## Salmo salar LOC106592110 (Far upstream element-binding protein 2-like isoform X1)

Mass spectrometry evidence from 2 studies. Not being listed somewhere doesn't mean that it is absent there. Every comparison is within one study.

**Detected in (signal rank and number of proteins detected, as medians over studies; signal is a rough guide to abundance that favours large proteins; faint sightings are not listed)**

- cerebellum: #530 of 9300 (1 study)
- skin mucus: #410 of 860 (1 study)
- telencephalon: #1400 of 9700 (1 study)
- pituitary gland: #1600 of 9400 (1 study)
- optic tectum: #1600 of 9400 (1 study)
- medulla oblongata: #3700 of 9100 (1 study)